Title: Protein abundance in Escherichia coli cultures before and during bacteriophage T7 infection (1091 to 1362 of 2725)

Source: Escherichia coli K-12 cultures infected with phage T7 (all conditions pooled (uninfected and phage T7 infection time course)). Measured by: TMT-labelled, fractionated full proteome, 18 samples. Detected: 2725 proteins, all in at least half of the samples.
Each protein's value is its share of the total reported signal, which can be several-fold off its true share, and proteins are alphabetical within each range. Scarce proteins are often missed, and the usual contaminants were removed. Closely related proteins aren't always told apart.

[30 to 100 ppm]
0.3 (Protein Ocr); 0.7 (Protein kinase 0.7); 1.6 (Protein 1.6); 17.5 (Holin); 18 (Terminase, small subunit gp18); 5.9 (Probable RecBCD inhibitor gp5.9); 7.7 (Protein 7.7); alsB (D-allose-binding periplasmic protein).
amn (AMP nucleosidase); apaH (Bis(5'-nucleosyl)-tetraphosphatase [symmetrical]); argD (Acetylornithine/succinyldiaminopimelate aminotransferase); argP (HTH-type transcriptional regulator ArgP); aroD (3-dehydroquinate dehydratase); aroF (Phospho-2-dehydro-3-deoxyheptonate aldolase, Tyr-sensitive); artP (Arginine transport ATP-binding protein ArtP); baeR (Transcriptional regulatory protein BaeR).
barA (Signal transduction histidine-protein kinase BarA); bfr (Bacterioferritin); bioD1 (ATP-dependent dethiobiotin synthetase BioD 1); birA (Bifunctional ligase/repressor BirA); bisC (Biotin sulfoxide reductase); btsR (Transcriptional regulatory protein BtsR); clpS (ATP-dependent Clp protease adapter protein ClpS); clsA (Cardiolipin synthase A).
cmoB (tRNA U34 carboxymethyltransferase); cohE (Prophage repressor CohE); corA (Magnesium transport protein CorA); cpxA (Sensor histidine kinase CpxA); cra (Catabolite repressor/activator); csdA (Cysteine desulfurase CsdA); csdE (Sulfur acceptor protein CsdE); csrA (Carbon storage regulator).
cueO (Multicopper oxidase CueO); cyaA (Adenylate cyclase); cyaY (Iron-sulfur cluster assembly protein CyaY); cyoB (Cytochrome bo(3) ubiquinol oxidase subunit 1); cysE (Serine acetyltransferase); cysQ (3'(2'),5'-bisphosphate nucleotidase CysQ); dacB (D-alanyl-D-alanine carboxypeptidase DacB); dam (DNA adenine methylase).
dapF (Diaminopimelate epimerase); dbpA (ATP-dependent RNA helicase DbpA); dcd (dCTP deaminase); dcm (DNA-cytosine methyltransferase); dcyD (D-cysteine desulfhydrase); dedD (Cell division protein DedD); degS (Serine endoprotease DegS); diaA (DnaA initiator-associating protein DiaA).
dkgA (Methylglyoxal reductase DkgA); dkgB (Methylglyoxal reductase DkgB); dnaG (DNA primase); dnaT (Replication restart protein DnaT); dolP (Outer membrane lipoprotein DolP); dsbG (Thiol:disulfide interchange protein DsbG); dusB (tRNA-dihydrouridine synthase B); edd (Phosphogluconate dehydratase).
efeB (Deferrochelatase); elaB (Protein ElaB); entA (2,3-dihydro-2,3-dihydroxybenzoate dehydrogenase); entE (Enterobactin synthase component E); envC (Murein hydrolase activator EnvC); epmB (L-lysine 2,3-aminomutase); eutB (Ethanolamine ammonia-lyase large subunit); fabY (Probable acyltransferase FabY).
fadB (Fatty acid oxidation complex subunit alpha); fbaB (Fructose-bisphosphate aldolase class 1); fdnG (Formate dehydrogenase, nitrate-inducible, major subunit); fecE (Fe(3+) dicitrate transport ATP-binding protein FecE); feoB (Fe(2+) transporter FeoB); fepB (Ferric enterobactin-binding periplasmic protein FepB); fhuC (Iron(3+)-hydroxamate import ATP-binding protein FhuC); fkpB (FKBP-type 16 kDa peptidyl-prolyl cis-trans isomerase).
flk (Flagellar regulator flk); frmB (S-formylglutathione hydrolase FrmB); fumB (Fumarate hydratase class I, anaerobic); gabD (Succinate-semialdehyde dehydrogenase [NADP(+)] GabD); ghrA (Glyoxylate/hydroxypyruvate reductase A); glgB (1,4-alpha-glucan branching enzyme GlgB); glgP (Glycogen phosphorylase); gloC (Hydroxyacylglutathione hydrolase GloC).
glpB (Anaerobic glycerol-3-phosphate dehydrogenase subunit B); glpR (Glycerol-3-phosphate regulon repressor); glpT (Glycerol-3-phosphate transporter); glsA2 (Glutaminase 2); gmhB (D-glycero-beta-D-manno-heptose-1,7-bisphosphate 7-phosphatase); gph (Phosphoglycolate phosphatase); grxA (Glutaredoxin 1); gstA (Glutathione S-transferase GstA).
gstB (Glutathione S-transferase GstB); hdhA (7alpha-hydroxysteroid dehydrogenase); hemA (Glutamyl-tRNA reductase); hemY (Protein HemY); hflD (High frequency lysogenization protein HflD); hisF (Imidazole glycerol phosphate synthase subunit HisF); hisG (ATP phosphoribosyltransferase); hpf (Ribosome hibernation promoting factor).
hrpB (ATP-dependent RNA helicase HrpB); hxpA (Hexitol phosphatase A); iclR (Transcriptional repressor IclR); ilvE (Branched-chain-amino-acid aminotransferase); inaA (Protein InaA); intA (Prophage integrase IntA); intS (Prophage integrase IntS); ispF (2-C-methyl-D-erythritol 2,4-cyclodiphosphate synthase).
kdgK (2-dehydro-3-deoxygluconokinase); kdsC (3-deoxy-D-manno-octulosonate 8-phosphate phosphatase KdsC); lacI (Lactose operon repressor); lnt (Apolipoprotein N-acyltransferase); lolC (Lipoprotein-releasing system transmembrane protein LolC); lptG (Lipopolysaccharide export system permease protein LptG); lpxB (Lipid-A-disaccharide synthase); lpxK (Tetraacyldisaccharide 4'-kinase).
lpxL (Lipid A biosynthesis lauroyltransferase); lrhA (Probable HTH-type transcriptional regulator LrhA); lsrF (3-hydroxy-5-phosphonooxypentane-2,4-dione thiolase); macA (Macrolide export protein MacA); menD (2-succinyl-5-enolpyruvyl-6-hydroxy-3-cyclohexene-1-carboxylate synthase); mepM (Murein DD-endopeptidase MepM); mlaF (Intermembrane phospholipid transport system ATP-binding protein MlaF); mltA (Membrane-bound lytic murein transglycosylase A).
mnmC (tRNA 5-methylaminomethyl-2-thiouridine biosynthesis bifunctional protein MnmC); mntR (Transcriptional regulator MntR); moaD (Molybdopterin synthase sulfur carrier subunit); mscK (Mechanosensitive channel MscK); mutT (8-oxo-dGTP diphosphatase); mutY (Adenine DNA glycosylase); nadR (Trifunctional NAD biosynthesis/regulator protein NadR); nagE (PTS system N-acetylglucosamine-specific EIICBA component).
nanM (N-acetylneuraminate epimerase); napA (Periplasmic nitrate reductase); narH (Respiratory nitrate reductase 1 beta chain); nfo (Endonuclease 4); nlpD (Murein hydrolase activator NlpD); nrdE (Ribonucleoside-diphosphate reductase 2 subunit alpha); nsrR (HTH-type transcriptional repressor NsrR); ompW (Outer membrane protein W).
opgE (Phosphoethanolamine transferase OpgE); osmC (Peroxiredoxin OsmC); P03776 (Gene 0.4 protein); panD (Aspartate 1-decarboxylase); patD (Gamma-aminobutyraldehyde dehydrogenase); pdxA (4-hydroxythreonine-4-phosphate dehydrogenase); pdxK (Pyridoxine/pyridoxal/pyridoxamine kinase); pfkB (ATP-dependent 6-phosphofructokinase isozyme 2).
phoP (Transcriptional regulatory protein PhoP); pldA (Phospholipase A1); pncA (Nicotinamidase); poxB (Pyruvate dehydrogenase [ubiquinone]); pqqL (Probable zinc protease PqqL); proXp-y (Multifunctional Ser/Thr-tRNA deacylase ProXp-y); pspE (Thiosulfate sulfurtransferase PspE); purE (N5-carboxyaminoimidazole ribonucleotide mutase).
purF (Amidophosphoribosyltransferase); purM (Phosphoribosylformylglycinamidine cyclo-ligase); pyrE (Orotate phosphoribosyltransferase); queC (7-cyano-7-deazaguanine synthase); queE (7-carboxy-7-deazaguanine synthase); racR (DNA-binding transcriptional repressor RacR); ratA (Ribosome association toxin RatA); ratB (UPF0125 protein RatB).
rbn (Ribonuclease BN); rbsD (D-ribose pyranase); rcnB (Nickel/cobalt homeostasis protein RcnB); rcsC (Sensor histidine kinase RcsC); rcsF (Outer membrane lipoprotein RcsF); rdgB (dITP/XTP pyrophosphatase); recB (RecBCD enzyme subunit RecB); recC (RecBCD enzyme subunit RecC).
recN (DNA repair protein RecN); recQ (ATP-dependent DNA helicase RecQ); rffH (Glucose-1-phosphate thymidylyltransferase 2); rihC (Non-specific ribonucleoside hydrolase RihC); rimJ ([Ribosomal protein uS5]-alanine N-acetyltransferase); rlmB (23S rRNA (guanosine-2'-O-)-methyltransferase RlmB); rlmF (Ribosomal RNA large subunit methyltransferase F); rnhB (Ribonuclease HII).
rnlA (mRNA endoribonuclease toxin LS); rob (Right origin-binding protein); rpoE (ECF RNA polymerase sigma-E factor); rseB (Sigma-E factor regulatory protein RseB); rsmD (Ribosomal RNA small subunit methyltransferase D); rsmE (Ribosomal RNA small subunit methyltransferase E); rsmF (Ribosomal RNA small subunit methyltransferase F); rutR (HTH-type transcriptional regulator RutR).
sapA (Probable ABC transporter periplasmic-binding protein SapA); sbcB (Exodeoxyribonuclease I); selA (L-seryl-tRNA(Sec) selenium transferase); selO (Protein nucleotidyltransferase SelO); selU (tRNA 2-selenouridine synthase); serA (D-3-phosphoglycerate dehydrogenase); slmA (Nucleoid occlusion factor SlmA); slt (Soluble lytic murein transglycosylase).
slyA (Transcriptional regulator SlyA); speC (Constitutive ornithine decarboxylase); srlB (PTS system glucitol/sorbitol-specific EIIA component); sseA (3-mercaptopyruvate sulfurtransferase); sspB (Stringent starvation protein B); sufB (Iron-sulfur cluster assembly protein SufB); sufD (Iron-sulfur cluster assembly protein SufD); thiB (Thiamine-binding periplasmic protein).
thrB (Homoserine kinase); tilS (tRNA(Ile)-lysidine synthase); trpA (Tryptophan synthase alpha chain); trpB (Tryptophan synthase beta chain); tsaE (tRNA threonylcarbamoyladenosine biosynthesis protein TsaE); tusE (Sulfurtransferase TusE); ubiI (2-octaprenylphenol hydroxylase); ugpQ (Glycerophosphodiester phosphodiesterase, cytoplasmic).
uvrY (Response regulator UvrY); waaA (3-deoxy-D-manno-octulosonic acid transferase); waaP (Lipopolysaccharide core heptose(I) kinase WaaP); waaQ (Lipopolysaccharide heptosyltransferase 3); waaZ (Probable 3-deoxy-manno-octulosonic acid transferase); wecF (TDP-N-acetylfucosamine:lipid II N-acetylfucosaminyltransferase); wecG (UDP-N-acetyl-D-mannosaminuronic acid transferase); wrbA (NAD(P)H dehydrogenase (quinone)).
yacL (UPF0231 protein YacL); yafC (Uncharacterized HTH-type transcriptional regulator YafC); yafJ (Putative glutamine amidotransferase YafJ); yagF (D-xylonate dehydratase YagF); yahK (Aldehyde reductase YahK); yaiL (Uncharacterized protein YaiL); yajO (1-deoxyxylulose-5-phosphate synthase YajO); ybbO (Uncharacterized oxidoreductase YbbO).
ybeD (UPF0250 protein YbeD); ybeL (Uncharacterized protein YbeL); ybfF (Esterase YbfF); ybhA (Pyridoxal phosphate phosphatase YbhA); ybhC (Putative acyl-CoA thioester hydrolase YbhC); ybhG (UPF0194 membrane protein YbhG); ybhK (Putative gluconeogenesis factor); ybiU (Uncharacterized protein YbiU).
ybiV (Sugar phosphatase YbiV); ybjD (Uncharacterized protein YbjD); ycdY (Chaperone protein YcdY); yceI (Protein YceI); ycgL (Protein YcgL); yciA (Acyl-CoA thioester hydrolase YciA); yciK (Uncharacterized oxidoreductase YciK); yciT (Uncharacterized HTH-type transcriptional regulator YciT).
ycjG (L-Ala-D/L-Glu epimerase); ydcY (Uncharacterized protein YdcY); ydgJ (Uncharacterized oxidoreductase YdgJ); ydhR (Putative monooxygenase YdhR); ydiY (Uncharacterized protein YdiY); ydjA (Putative NAD(P)H nitroreductase YdjA); ydjF (Uncharacterized HTH-type transcriptional regulator YdjF); yeaG (Serine/threonine kinase YeaG).
yecD (Isochorismatase family protein YecD); yecF (Uncharacterized protein YecF); yeeZ (Protein YeeZ); yegD (Uncharacterized chaperone protein YegD); yeiE (Uncharacterized HTH-type transcriptional regulator YeiE); yfaY (NMN amidohydrolase-like protein YfaY); yfcE (Phosphodiesterase YfcE); ygcE (Uncharacterized sugar kinase YgcE).
yhbW (Luciferase-like monooxygenase); yhdE (dTTP/UTP pyrophosphatase); yheT (Putative esterase YheT); yieP (Uncharacterized HTH-type transcriptional regulator YieP); yigB (5-amino-6-(5-phospho-D-ribitylamino)uracil phosphatase YigB); yigL (Pyridoxal phosphate phosphatase YigL); yihX (Alpha-D-glucose 1-phosphate phosphatase YihX); yiiM (Protein YiiM).
yiiQ (Uncharacterized protein YiiQ); yjhU (Uncharacterized transcriptional regulator YjhU); yojI (ABC transporter ATP-binding/permease protein YojI); yqjG (Glutathionyl-hydroquinone reductase YqjG); yqjI (Transcriptional regulator YqjI); yrdA (Protein YrdA); zapE (Cell division protein ZapE); znuC (Zinc import ATP-binding protein ZnuC).